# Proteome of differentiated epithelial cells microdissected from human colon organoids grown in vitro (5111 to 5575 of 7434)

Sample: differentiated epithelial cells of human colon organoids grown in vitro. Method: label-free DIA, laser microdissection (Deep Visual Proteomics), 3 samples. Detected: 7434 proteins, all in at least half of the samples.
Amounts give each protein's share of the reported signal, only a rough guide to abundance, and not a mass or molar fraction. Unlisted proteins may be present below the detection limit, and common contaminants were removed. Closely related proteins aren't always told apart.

DNA excision repair protein ERCC-5 (ERCC5): 15 ppm; Palmitoyltransferase ZDHHC5 (ZDHHC5): 15 ppm; Centrosomal protein 43 (CEP43): 15 ppm; PALM2-AKAP2 fusion protein (PALM2AKAP2): 15 ppm; Enhancer of filamentation 1 (NEDD9): 15 ppm; Ligand-dependent corepressor (LCOR): 15 ppm; Serine/threonine-protein phosphatase 6 regulatory subunit 1 (PPP6R1): 15 ppm; 1-phosphatidylinositol 4,5-bisphosphate phosphodiesterase beta-4 (PLCB4): 15 ppm; Alpha-1-antichymotrypsin (SERPINA3): 15 ppm; WD repeat-containing protein 89 (WDR89): 15 ppm; Monoacylglycerol lipase ABHD6 (ABHD6): 15 ppm; Receptor-interacting serine/threonine-protein kinase 2 (RIPK2): 15 ppm; Proteasome maturation protein (POMP): 15 ppm; Tudor domain-containing protein 3 (TDRD3): 15 ppm; E3 ubiquitin-protein ligase RNF149 (RNF149): 15 ppm; DDB1- and CUL4-associated factor 10 (DCAF10): 15 ppm; Ubiquitin thioesterase otulin (OTULIN): 15 ppm.
Deoxycytidine kinase (DCK): 15 ppm; Cytochrome b-245 chaperone 1 (CYBC1): 15 ppm; Protein mono-ADP-ribosyltransferase PARP9 (PARP9): 15 ppm; Rab-interacting lysosomal protein (RILP): 15 ppm; Histone acetyltransferase p300 (EP300): 14 ppm; Cytochrome P450 4F12 (CYP4F12): 14 ppm; Alpha- and gamma-adaptin-binding protein p34 (AAGAB): 14 ppm; Piezo-type mechanosensitive ion channel component 1 (PIEZO1): 14 ppm; Josephin-1 (JOSD1): 14 ppm; T-cell immunomodulatory protein (ITFG1): 14 ppm; Methionyl-tRNA formyltransferase, mitochondrial (MTFMT): 14 ppm; Origin recognition complex subunit 3 (ORC3): 14 ppm; Rho-related GTP-binding protein RhoB (RHOB): 14 ppm; Pterin-4-alpha-carbinolamine dehydratase 2 (PCBD2): 14 ppm; Alkaline phosphatase, germ cell type (ALPG): 14 ppm; Phosphatidylglycerophosphatase and protein-tyrosine phosphatase 1 (PTPMT1): 14 ppm; Transportin-2 (TNPO2): 14 ppm.
Proline-rich protein PRCC (PRCC): 14 ppm; Ras-related protein Rap-2c (RAP2C): 14 ppm; Retinoblastoma-associated protein (RB1): 14 ppm; MAP kinase-activating death domain protein (MADD): 14 ppm; Annexin A6 (ANXA6): 14 ppm; Transcription initiation factor TFIID subunit 2 (TAF2): 14 ppm; COX assembly mitochondrial protein 2 homolog (CMC2): 14 ppm; Plasminogen activator inhibitor 2 (SERPINB2): 14 ppm; IQ motif and SEC7 domain-containing protein 2 (IQSEC2): 14 ppm; COMM domain-containing protein 1 (COMMD1): 14 ppm; DNA polymerase beta (POLB): 14 ppm; Differentially expressed in FDCP 6 homolog (DEF6): 14 ppm; Gamma-tubulin complex component 4 (TUBGCP4): 14 ppm; Ras and Rab interactor 1 (RIN1): 14 ppm; Kynurenine--oxoglutarate transaminase 1 (KYAT1): 14 ppm; FAST kinase domain-containing protein 1, mitochondrial (FASTKD1): 14 ppm; Integrator complex subunit 8 (INTS8): 14 ppm.
Integrator complex subunit 12 (INTS12): 14 ppm; Protein FAM241B (FAM241B): 14 ppm; Cytosolic Fe-S cluster assembly factor NUBP1 (NUBP1): 14 ppm; Protein cordon-bleu (COBL): 14 ppm; DNA-directed RNA polymerases I, II, and III subunit RPABC4 (POLR2K): 14 ppm; Ribonuclease P protein subunit p25-like protein (RPP25L): 14 ppm; Tripartite motif-containing protein 5 (TRIM5): 14 ppm; Pre-mRNA-splicing factor CWC22 homolog (CWC22): 14 ppm; Nostrin (NOSTRIN): 14 ppm; Methionine-R-sulfoxide reductase B2, mitochondrial (MSRB2): 14 ppm; Microtubule-associated tumor suppressor 1 (MTUS1): 14 ppm; Constitutive coactivator of peroxisome proliferator-activated receptor gamma (FAM120B): 14 ppm; Nuclear distribution protein nudE homolog 1 (NDE1): 14 ppm; E1A-binding protein p400 (EP400): 14 ppm; Eukaryotic translation initiation factor 4E transporter (EIF4ENIF1): 14 ppm; Sorting nexin-33 (SNX33): 14 ppm; Regulator of G-protein signaling 10 (RGS10): 14 ppm.
Diacylglycerol lipase-beta (DAGLB): 14 ppm; Gamma-glutamylaminecyclotransferase (GGACT): 14 ppm; Fer-1-like protein 6 (FER1L6): 14 ppm; Cell cycle checkpoint protein RAD1 (RAD1): 14 ppm; 2-hydroxyacyl-CoA lyase 1 (HACL1): 14 ppm; Small integral membrane protein 22 (SMIM22): 14 ppm; Protein capicua homolog (CIC): 14 ppm; MLX-interacting protein (MLXIP): 14 ppm; Zinc finger MIZ domain-containing protein 1 (ZMIZ1): 14 ppm; WD repeat-containing protein 46 (WDR46): 14 ppm; Mediator of RNA polymerase II transcription subunit 8 (MED8): 14 ppm; Protein Njmu-R1 (C17orf75): 14 ppm; Arginine-glutamic acid dipeptide repeats protein (RERE): 14 ppm; Zinc transporter ZIP4 (SLC39A4): 14 ppm; ATPase family AAA domain-containing protein 2 (ATAD2): 14 ppm; Plexin-A1 (PLXNA1): 14 ppm; Kinesin-like protein KIF13A (KIF13A): 14 ppm.
Intron Large complex component GCFC2 (GCFC2): 14 ppm; Endosialin (CD248): 14 ppm; E3 ubiquitin-protein ligase RAD18 (RAD18): 14 ppm; WD repeat-containing protein 74 (WDR74): 14 ppm; [Pyruvate dehydrogenase (acetyl-transferring)] kinase isozyme 2, mitochondrial (PDK2): 14 ppm; DNA polymerase alpha subunit B (POLA2): 14 ppm; DNA repair protein XRCC4 (XRCC4): 14 ppm; Liprin-beta-1 (PPFIBP1): 14 ppm; 2-iminobutanoate/2-iminopropanoate deaminase (RIDA): 14 ppm; DNA-directed RNA polymerase III subunit RPC6 (POLR3F): 14 ppm; Fibroblast growth factor 2 (FGF2): 14 ppm; Desmoglein-3 (DSG3): 14 ppm; Anaphase-promoting complex subunit 10 (ANAPC10): 14 ppm; RRP15-like protein (RRP15): 14 ppm; Ankyrin repeat and SOCS box protein 9 (ASB9): 14 ppm; Serpin B9 (SERPINB9): 14 ppm; Rab11 family-interacting protein 4 (RAB11FIP4): 14 ppm.
Leucine-rich repeat-containing protein 41 (LRRC41): 14 ppm; F-box only protein 7 (FBXO7): 14 ppm; HAUS augmin-like complex subunit 6 (HAUS6): 14 ppm; Formylglycine-generating enzyme (SUMF1): 14 ppm; E3 ubiquitin-protein ligase RBBP6 (RBBP6): 14 ppm; Splicing factor, suppressor of white-apricot homolog (SFSWAP): 14 ppm; Integrator complex subunit 2 (INTS2): 14 ppm; COMM domain-containing protein 8 (COMMD8): 14 ppm; Zinc finger protein 22 (ZNF22): 14 ppm; Serine protease FAM111B (FAM111B): 14 ppm; Valine--tRNA ligase, mitochondrial (VARS2): 14 ppm; Golgi reassembly-stacking protein 1 (GORASP1): 14 ppm; Phospholipid transfer protein (PLTP): 14 ppm; Zinc finger MYM-type protein 3 (ZMYM3): 14 ppm; Upstream stimulatory factor 2 (USF2): 14 ppm; Serine/Arginine-related protein 53 (RSRC1): 14 ppm; Matrilin-2 (MATN2): 14 ppm.
Nuclear envelope pore membrane protein POM 121C (POM121C): 14 ppm; Ubiquitin-like domain-containing CTD phosphatase 1 (UBLCP1): 14 ppm; Inositol-trisphosphate 3-kinase A (ITPKA): 14 ppm; Interferon regulatory factor 2-binding protein 1 (IRF2BP1): 14 ppm; Kinesin-like protein KIF21A (KIF21A): 14 ppm; Death domain-containing protein CRADD (CRADD): 14 ppm; Rab GTPase-activating protein 1-like (RABGAP1L): 14 ppm; E3 ubiquitin-protein ligase HERC2 (HERC2): 14 ppm; Cathepsin G (CTSG): 14 ppm; Peroxisomal trans-2-enoyl-CoA reductase (PECR): 14 ppm; L-amino-acid oxidase (IL4I1): 14 ppm; Transmembrane anterior posterior transformation protein 1 homolog (TAPT1): 14 ppm; Chloride channel protein 2 (CLCN2): 14 ppm; Beta-enolase (ENO3): 14 ppm; Deubiquitinase MYSM1 (MYSM1): 14 ppm; BTB/POZ domain-containing protein KCTD5 (KCTD5): 14 ppm; Protoporphyrinogen oxidase (PPOX): 14 ppm.
Peptidyl-prolyl cis-trans isomerase C (PPIC): 14 ppm; Matrix metalloproteinase-19 (MMP19): 14 ppm; 1-phosphatidylinositol 4,5-bisphosphate phosphodiesterase epsilon-1 (PLCE1): 14 ppm; Phospholipase ABHD3 (ABHD3): 14 ppm; Acidic fibroblast growth factor intracellular-binding protein (FIBP): 14 ppm; Glycerol-3-phosphate acyltransferase 3 (GPAT3): 14 ppm; Junctophilin-1 (JPH1): 14 ppm; 5-formyltetrahydrofolate cyclo-ligase (MTHFS): 14 ppm; AN1-type zinc finger protein 1 (ZFAND1): 14 ppm; Zinc finger protein 414 (ZNF414): 14 ppm; N-acetylglucosamine-1-phosphotransferase subunit gamma (GNPTG): 14 ppm; Dedicator of cytokinesis protein 8 (DOCK8): 14 ppm; MOB kinase activator 3A (MOB3A): 14 ppm; Non-receptor tyrosine-protein kinase TYK2 (TYK2): 14 ppm; Guanine nucleotide exchange factor VAV2 (VAV2): 14 ppm; Proteasome subunit beta type-9 (PSMB9): 14 ppm; AN1-type zinc finger protein 6 (ZFAND6): 14 ppm.
GrpE protein homolog 2, mitochondrial (GRPEL2): 14 ppm; Translation initiation factor IF-3, mitochondrial (MTIF3): 14 ppm; Ras GTPase-activating protein 2 (RASA2): 14 ppm; MHC class II regulatory factor RFX1 (RFX1): 14 ppm; Metal cation symporter ZIP14 (SLC39A14): 14 ppm; Transgelin-3 (TAGLN3): 14 ppm; GDH/6PGL endoplasmic bifunctional protein (H6PD): 14 ppm; Calcyphosin (CAPS): 14 ppm; DNA-directed RNA polymerase I subunit RPA43 (POLR1F): 14 ppm; TBC domain-containing protein kinase-like protein (TBCK): 14 ppm; Transmembrane protein 177 (TMEM177): 14 ppm; Serine/threonine-protein kinase VRK2 (VRK2): 14 ppm; Synaptotagmin-like protein 1 (SYTL1): 14 ppm; Ras-related GTP-binding protein A (RRAGA): 14 ppm; Ran-binding protein 10 (RANBP10): 14 ppm; F-box-like/WD repeat-containing protein TBL1X (TBL1X): 14 ppm; Intraflagellar transport protein 122 homolog (IFT122): 14 ppm.
Flavin-containing monooxygenase 5 (FMO5): 14 ppm; Serine/threonine-protein kinase SMG1 (SMG1): 14 ppm; Cell division cycle protein 16 homolog (CDC16): 14 ppm; Formin-like protein 2 (FMNL2): 14 ppm; Cleavage and polyadenylation specificity factor subunit 4 (CPSF4): 14 ppm; Receptor expression-enhancing protein 3 (REEP3): 14 ppm; Nucleosome-remodeling factor subunit BPTF (BPTF): 14 ppm; BPI fold-containing family A member 1 (BPIFA1): 14 ppm; RNA polymerase II subunit A C-terminal domain phosphatase SSU72 (SSU72): 14 ppm; Rhotekin (RTKN): 14 ppm; Sorting nexin-7 (SNX7): 14 ppm; Matrix metalloproteinase-14 (MMP14): 14 ppm; Protein FAM133B (FAM133B): 14 ppm; Zinc finger protein ZFPM1 (ZFPM1): 14 ppm; Atlastin-1 (ATL1): 14 ppm; Stomatin (STOM): 14 ppm; Fanconi anemia group G protein (FANCG): 14 ppm.
Rho GDP-dissociation inhibitor 2 (ARHGDIB): 14 ppm; Tyrosyl-DNA phosphodiesterase 1 (TDP1): 14 ppm; Metalloreductase STEAP3 (STEAP3): 14 ppm; Pleckstrin (PLEK): 14 ppm; Clarin-3 (CLRN3): 14 ppm; Glycine amidinotransferase, mitochondrial (GATM): 14 ppm; Protein arginine methyltransferase NDUFAF7, mitochondrial (NDUFAF7): 14 ppm; ADP-ribosylation factor-binding protein GGA3 (GGA3): 14 ppm; Mediator of DNA damage checkpoint protein 1 (MDC1): 14 ppm; Cohesin subunit SA-1 (STAG1): 14 ppm; Latent-transforming growth factor beta-binding protein 1 (LTBP1): 14 ppm; Peroxisomal membrane protein PEX13 (PEX13): 14 ppm; Glucose-6-phosphate exchanger SLC37A4 (SLC37A4): 14 ppm; Major facilitator superfamily domain-containing protein 6 (MFSD6): 14 ppm; Kelch domain-containing protein 4 (KLHDC4): 14 ppm; Torsin-1B (TOR1B): 14 ppm; Multiple coagulation factor deficiency protein 2 (MCFD2): 14 ppm.
GPN-loop GTPase 1 (GPN1): 13 ppm; Protein Niban 1 (NIBAN1): 13 ppm; Cell division cycle protein 27 homolog (CDC27): 13 ppm; Probable U3 small nucleolar RNA-associated protein 11 (UTP11): 13 ppm; ATP-dependent RNA helicase DHX8 (DHX8): 13 ppm; Mammaglobin-B (SCGB2A1): 13 ppm; Transcription factor Sp2 (SP2): 13 ppm; SH2 domain-containing protein 3A (SH2D3A): 13 ppm; Armadillo repeat-containing protein 8 (ARMC8): 13 ppm; ER membrane protein complex subunit 10 (EMC10): 13 ppm; Telomeric repeat-binding factor 2 (TERF2): 13 ppm; Tubulin alpha chain-like 3 (TUBAL3): 13 ppm; Low-density lipoprotein receptor-related protein 4 (LRP4): 13 ppm; Syntaxin-binding protein 1 (STXBP1): 13 ppm; Centromere protein C (CENPC): 13 ppm; YTH domain-containing family protein 1 (YTHDF1): 13 ppm; Glypican-4 (GPC4): 13 ppm.
Protein misato homolog 1 (MSTO1): 13 ppm; Syntaxin-3 (STX3): 13 ppm; Exosome complex component CSL4 (EXOSC1): 13 ppm; High affinity cAMP-specific and IBMX-insensitive 3',5'-cyclic phosphodiesterase 8A (PDE8A): 13 ppm; Probable ATP-dependent RNA helicase DDX28 (DDX28): 13 ppm; Small ribosomal subunit protein uS17m (MRPS17): 13 ppm; Pseudouridylate synthase RPUSD2 (RPUSD2): 13 ppm; Methylated-DNA--protein-cysteine methyltransferase (MGMT): 13 ppm; Neuropilin-2 (NRP2): 13 ppm; DNA ligase 4 (LIG4): 13 ppm; Tumor necrosis factor receptor superfamily member 6 (FAS): 13 ppm; Cyclin-T1 (CCNT1): 13 ppm; N-acetylglucosamine-6-phosphate deacetylase (AMDHD2): 13 ppm; Tissue factor (F3): 13 ppm; Xylulose kinase (XYLB): 13 ppm; Galactosylgalactosylxylosylprotein 3-beta-glucuronosyltransferase 3 (B3GAT3): 13 ppm; High affinity cationic amino acid transporter 1 (SLC7A1): 13 ppm.
Lysosomal alpha-mannosidase (MAN2B1): 13 ppm; Protein crumbs homolog 3 (CRB3): 13 ppm; Protein jagged-1 (JAG1): 13 ppm; 2'-5'-oligoadenylate synthase-like protein (OASL): 13 ppm; FHF complex subunit HOOK-interacting protein 2B (FHIP2B): 13 ppm; Dipeptidyl peptidase 2 (DPP7): 13 ppm; Rapamycin-insensitive companion of mTOR (RICTOR): 13 ppm; RAB7A-interacting MON1-CCZ1 complex subunit 1 (RIMOC1): 13 ppm; Nuclear receptor coactivator 6 (NCOA6): 13 ppm; Guanylyl cyclase C (GUCY2C): 13 ppm; Chromosome transmission fidelity protein 18 homolog (CHTF18): 13 ppm; Sulfate transporter (SLC26A2): 13 ppm; Tetraspanin-15 (TSPAN15): 13 ppm; Septin-6 (SEPTIN6): 13 ppm; Calpain small subunit 2 (CAPNS2): 13 ppm; Histone acetyltransferase KAT8 (KAT8): 13 ppm; Ribosomal oxygenase 2 (RIOX2): 13 ppm.
Transmembrane protein 131 (TMEM131): 13 ppm; Krueppel-like factor 3 (KLF3): 13 ppm; Probable E3 ubiquitin-protein ligase DTX2 (DTX2): 13 ppm; Ankyrin repeat domain-containing protein 12 (ANKRD12): 13 ppm; Syntaxin-16 (STX16): 13 ppm; Glycosaminoglycan xylosylkinase (FAM20B): 13 ppm; Ubiquinone biosynthesis monooxygenase COQ6, mitochondrial (COQ6): 13 ppm; Protein phosphatase 1 regulatory subunit 12C (PPP1R12C): 13 ppm; Phosphatidylinositol-3-phosphate phosphatase MTMR1 (MTMR1): 13 ppm; Nidogen-2 (NID2): 13 ppm; Transcription factor SOX-9 (SOX9): 13 ppm; Plasma alpha-L-fucosidase (FUCA2): 13 ppm; Biogenesis of lysosome-related organelles complex 1 subunit 6 (BLOC1S6): 13 ppm; Headcase protein homolog (HECA): 13 ppm; Protein TASOR (TASOR): 13 ppm; Copper homeostasis protein cutC homolog (CUTC): 13 ppm; BLOC-1-related complex subunit 5 (BORCS5): 13 ppm.
Torsin-1A (TOR1A): 13 ppm; Mastermind-like protein 1 (MAML1): 13 ppm; Tumor suppressor candidate 2 (TUSC2): 13 ppm; Complement C1r subcomponent (C1R): 13 ppm; GH3 domain-containing protein (GHDC): 13 ppm; ER degradation-enhancing alpha-mannosidase-like protein 3 (EDEM3): 13 ppm; mRNA export factor GLE1 (GLE1): 13 ppm; Ectonucleotide pyrophosphatase/phosphodiesterase family member 3 (ENPP3): 13 ppm; Sodium/hydrogen exchanger 2 (SLC9A2): 13 ppm; Syntaxin-17 (STX17): 13 ppm; Xylosyltransferase 2 (XYLT2): 13 ppm; Pseudouridylate synthase PUS7L (PUS7L): 13 ppm; Cytochrome c oxidase subunit 6A1, mitochondrial (COX6A1): 13 ppm; Phosphatidylinositol 4-kinase type 2-alpha (PI4K2A): 13 ppm; UDP-glucuronosyltransferase 2A2 (UGT2A2): 13 ppm; Zinc finger and BTB domain-containing protein 7A (ZBTB7A): 13 ppm; Microsomal triglyceride transfer protein large subunit (MTTP): 13 ppm.
Beta-parvin (PARVB): 13 ppm; Poly(A) RNA polymerase GLD2 (TENT2): 13 ppm; Arf-GAP with GTPase, ANK repeat and PH domain-containing protein 3 (AGAP3): 13 ppm; Leucine-rich repeat and calponin homology domain-containing protein 4 (LRCH4): 13 ppm; Protein FAM83E (FAM83E): 13 ppm; Leucine-rich repeat-containing protein 20 (LRRC20): 13 ppm; Peroxisome proliferator-activated receptor gamma (PPARG): 13 ppm; Protein kinase C alpha type (PRKCA): 13 ppm; cGMP-inhibited 3',5'-cyclic phosphodiesterase 3A (PDE3A): 13 ppm; Putative neutrophil cytosol factor 1B (NCF1B/NCF1): 13 ppm; Maspardin (SPG21): 13 ppm; Beta-mannosidase (MANBA): 13 ppm; Non-histone chromosomal protein HMG-17 (HMGN2): 13 ppm; Metalloendopeptidase OMA1, mitochondrial (OMA1): 13 ppm; N-acetylgalactosamine-6-sulfatase (GALNS): 13 ppm; Splicing regulator ARVCF (ARVCF): 13 ppm; NEDD8 ultimate buster 1 (NUB1): 13 ppm.
Protein LEG1 homolog (LEG1): 13 ppm; OTU domain-containing protein 7B (OTUD7B): 13 ppm; SOSS complex subunit C (INIP): 13 ppm; FHF complex subunit HOOK-interacting protein 1A (FHIP1A): 13 ppm; Gamma-taxilin (TXLNG): 13 ppm; TATA-binding protein-associated factor 172 (BTAF1): 13 ppm; DNA/RNA-binding protein KIN17 (KIN): 13 ppm; Sentrin-specific protease 1 (SENP1): 13 ppm; BTB/POZ domain-containing protein KCTD3 (KCTD3): 13 ppm; Arf-GAP with GTPase, ANK repeat and PH domain-containing protein 1 (AGAP1): 13 ppm; Ubiquitin-conjugating enzyme E2 R1 (CDC34): 13 ppm; Protein FRG1 (FRG1): 13 ppm; GRB2-associated-binding protein 1 (GAB1): 13 ppm; BTB/POZ domain-containing adapter for CUL3-mediated RhoA degradation protein 3 (KCTD10): 13 ppm; Phosphatidylinositol-3,5-bisphosphate 3-phosphatase MTMR6 (MTMR6): 13 ppm; Protein BUD31 homolog (BUD31): 13 ppm; Leucine-rich repeat-containing protein 57 (LRRC57): 13 ppm.
Transmembrane protein 128 (TMEM128): 13 ppm; DET1- and DDB1-associated protein 1 (DDA1): 13 ppm; EF-hand calcium-binding domain-containing protein 4B (CRACR2A): 13 ppm; Phosphatidate phosphatase LPIN3 (LPIN3): 13 ppm; Interleukin-36 gamma (IL36G): 13 ppm; Mucin-20 (MUC20): 13 ppm; Kinesin-like protein KIF11 (KIF11): 13 ppm; Lipid droplet-associated hydrolase (LDAH): 13 ppm; Fibrosin-1-like protein (FBRSL1): 13 ppm; N-acetylglucosamine-6-sulfatase (GNS): 13 ppm; Phosphatidylinositol-glycan-specific phospholipase D (GPLD1): 13 ppm; CYFIP-related Rac1 interactor A (CYRIA): 13 ppm; Transmembrane prolyl 4-hydroxylase (P4HTM): 13 ppm; Ribosome biogenesis protein NOP53 (NOP53): 13 ppm; Caspase recruitment domain-containing protein 9 (CARD9): 13 ppm; Spondin-1 (SPON1): 13 ppm; Kanadaptin (SLC4A1AP): 13 ppm.
1-acylglycerol-3-phosphate O-acyltransferase ABHD5 (ABHD5): 13 ppm; Major centromere autoantigen B (CENPB): 13 ppm; LIM domain-containing protein ajuba (AJUBA): 13 ppm; Small kinetochore-associated protein (KNSTRN): 13 ppm; Ubiquitin domain-containing protein UBFD1 (UBFD1): 13 ppm; Cdc42 effector protein 1 (CDC42EP1): 13 ppm; Autism susceptibility gene 2 protein (AUTS2): 13 ppm; Calcium-binding and coiled-coil domain-containing protein 1 (CALCOCO1): 13 ppm; Nuclear speckle splicing regulatory protein 1 (NSRP1): 13 ppm; Nuclear receptor coactivator 2 (NCOA2): 13 ppm; Grainyhead-like protein 2 homolog (GRHL2): 13 ppm; FERM, ARHGEF and pleckstrin domain-containing protein 1 (FARP1): 13 ppm; Calcium-independent phospholipase A2-gamma (PNPLA8): 13 ppm; RNA-binding protein PNO1 (PNO1): 13 ppm; Transmembrane protein 102 (TMEM102): 13 ppm; WD repeat domain phosphoinositide-interacting protein 2 (WIPI2): 13 ppm; Collagen alpha-3(V) chain (COL5A3): 13 ppm.
E3 ubiquitin-protein ligase RING1 (RING1): 13 ppm; Tartrate-resistant acid phosphatase type 5 (ACP5): 13 ppm; UDP-glucuronosyltransferase 2A3 (UGT2A3): 13 ppm; Vasculin-like protein 1 (GPBP1L1): 13 ppm; EF-hand calcium-binding domain-containing protein 14 (EFCAB14): 13 ppm; Dolichyl pyrophosphate Glc1Man9GlcNAc2 alpha-1,3-glucosyltransferase (ALG8): 13 ppm; Butyrophilin-like protein 8 (BTNL8): 13 ppm; Dolichyl-diphosphooligosaccharide--protein glycosyltransferase subunit KCP2 (KRTCAP2): 13 ppm; Prolyl endopeptidase-like (PREPL): 13 ppm; Serine/threonine-protein kinase D2 (PRKD2): 13 ppm; Mediator of RNA polymerase II transcription subunit 14 (MED14): 13 ppm; Ras-related protein Rab-24 (RAB24): 13 ppm; Uncharacterized protein C6orf47 (C6orf47): 13 ppm; Lethal(2) giant larvae protein homolog 1 (LLGL1): 13 ppm; Mitochondrial ribonuclease P catalytic subunit (PRORP): 13 ppm; tRNA N6-adenosine threonylcarbamoyltransferase, mitochondrial (OSGEPL1): 13 ppm; 40-kDa huntingtin-associated protein (F8A1): 13 ppm.
Putative RNA-binding protein 15B (RBM15B): 13 ppm; Anaphase-promoting complex subunit 1 (ANAPC1): 13 ppm; Breast cancer metastasis-suppressor 1 (BRMS1): 13 ppm; APOBEC1 complementation factor (A1CF): 13 ppm; CDKN2AIP N-terminal-like protein (CDKN2AIPNL): 13 ppm; Serine/threonine-protein kinase 3 (STK3): 13 ppm; Target of rapamycin complex subunit LST8 (MLST8): 13 ppm; DNA-directed RNA polymerase I subunit RPA2 (POLR1B): 13 ppm; UAP56-interacting factor (FYTTD1): 13 ppm; PHD finger protein 3 (PHF3): 13 ppm; Eukaryotic peptide chain release factor GTP-binding subunit ERF3B (GSPT2): 13 ppm; NEDD4-binding protein 1 (N4BP1): 13 ppm; Kinesin-like protein KIF20A (KIF20A): 13 ppm; Tax1-binding protein 1 (TAX1BP1): 13 ppm; BPI fold-containing family B member 1 (BPIFB1): 13 ppm; N-sulphoglucosamine sulphohydrolase (SGSH): 13 ppm; Chromodomain-helicase-DNA-binding protein 8 (CHD8): 13 ppm.
Homeobox and leucine zipper protein Homez (HOMEZ): 13 ppm; E3 ubiquitin-protein ligase TRIM32 (TRIM32): 13 ppm; Lymphocyte antigen 75 (LY75): 13 ppm; Stromal cell-derived factor 2 (SDF2): 13 ppm; Non-receptor tyrosine-protein kinase TNK1 (TNK1): 13 ppm; Thioredoxin-like protein 4A (TXNL4A): 13 ppm; Beta-1,4-glucuronyltransferase 1 (B4GAT1): 13 ppm; Helicase SRCAP (SRCAP): 13 ppm; Polyhomeotic-like protein 2 (PHC2): 13 ppm; Protein AAR2 homolog (AAR2): 13 ppm; 2-(3-amino-3-carboxypropyl)histidine synthase subunit 1 (DPH1): 13 ppm; Tyrosine-protein phosphatase non-receptor type 9 (PTPN9): 13 ppm; Vascular endothelial growth factor A, long form (VEGFA): 13 ppm; Kinesin-like protein KIF23 (KIF23): 13 ppm; Mitotic deacetylase-associated SANT domain protein (MIDEAS): 13 ppm; 8-oxo-dGDP phosphatase NUDT18 (NUDT18): 13 ppm; Leucine-rich repeat-containing protein 75A (LRRC75A): 13 ppm.
DNA-directed RNA polymerase I subunit RPA34 (POLR1G): 13 ppm; 1-phosphatidylinositol 4,5-bisphosphate phosphodiesterase gamma-2 (PLCG2): 13 ppm; Transcription factor YY2 (YY2): 13 ppm; Spatacsin (SPG11): 13 ppm; Transcription elongation factor, mitochondrial (TEFM): 13 ppm; HMG domain-containing protein 4 (HMGXB4): 13 ppm; Zinc finger CCCH domain-containing protein 7B (ZC3H7B): 13 ppm; Tubulin polymerization-promoting protein family member 3 (TPPP3): 13 ppm; RNA-binding motif protein, X-linked 2 (RBMX2): 12 ppm; Lymphocyte function-associated antigen 3 (CD58): 12 ppm; Cofilin-2 (CFL2): 12 ppm; Ran-binding protein 9 (RANBP9): 12 ppm; Coiled-coil domain-containing protein 134 (CCDC134): 12 ppm; tRNA (guanine(27)-N(2))-dimethyltransferase (TRMT1L): 12 ppm; Protein FAM118B (FAM118B): 12 ppm; Ankyrin repeat domain-containing protein SOWAHB (SOWAHB): 12 ppm; AT-rich interactive domain-containing protein 1B (ARID1B): 12 ppm.
Plasma membrane ascorbate-dependent reductase CYBRD1 (CYBRD1): 12 ppm; Heat shock 70 kDa protein 13 (HSPA13): 12 ppm; Coenzyme Q-binding protein COQ10 homolog B, mitochondrial (COQ10B): 12 ppm; Dimethyladenosine transferase (DIMT1): 12 ppm; Mitochondrial calcium uniporter regulator 1 (MCUR1): 12 ppm; Ubiquitin carboxyl-terminal hydrolase 11 (USP11): 12 ppm; Transcription initiation factor TFIID subunit 5 (TAF5): 12 ppm; WW domain-binding protein 4 (WBP4): 12 ppm; Chromosome-associated kinesin KIF4A (KIF4A): 12 ppm; Protein Wiz (WIZ): 12 ppm; Ubiquitin carboxyl-terminal hydrolase 19 (USP19): 12 ppm; N-alpha-acetyltransferase 16, NatA auxiliary subunit (NAA16): 12 ppm; Ankyrin repeat domain-containing protein 54 (ANKRD54): 12 ppm; ADP-dependent glucokinase (ADPGK): 12 ppm; GTPase HRas (HRAS): 12 ppm; Bromodomain-containing protein 7 (BRD7): 12 ppm; Claudin domain-containing protein 1 (CLDND1): 12 ppm.
Serine racemase (SRR): 12 ppm; 1-phosphatidylinositol 4,5-bisphosphate phosphodiesterase beta-2 (PLCB2): 12 ppm; Ankycorbin (RAI14): 12 ppm; UDP-glucuronosyltransferase 1A1 (UGT1A1): 12 ppm; Major facilitator superfamily domain-containing protein 9 (MFSD9): 12 ppm; E3 ubiquitin-protein ligase RNF123 (RNF123): 12 ppm; RNA polymerase II-associated protein 1 (RPAP1): 12 ppm; E3 ubiquitin-protein ligase RNF14 (RNF14): 12 ppm; Armadillo-like helical domain-containing protein 3 (ARMH3): 12 ppm; ATP synthase subunit s, mitochondrial (DMAC2L): 12 ppm; Fatty acyl-CoA reductase 1 (FAR1): 12 ppm; Transcription intermediary factor 1-alpha (TRIM24): 12 ppm; Tuberin (TSC2): 12 ppm; Sin3 histone deacetylase corepressor complex component SDS3 (SUDS3): 12 ppm; Distal membrane-arm assembly complex protein 2 (DMAC2): 12 ppm; Cyclin-dependent kinases regulatory subunit 2 (CKS2): 12 ppm; tRNA (guanosine(18)-2'-O)-methyltransferase TARBP1 (TARBP1): 12 ppm.
Protein GPR108 (GPR108): 12 ppm; Coiled-coil domain-containing protein 97 (CCDC97): 12 ppm; Acyl-coenzyme A synthetase ACSM3, mitochondrial (ACSM3): 12 ppm; Cystatin-SN (CST1): 12 ppm; Coatomer subunit zeta-2 (COPZ2): 12 ppm; Genetic suppressor element 1 (GSE1): 12 ppm.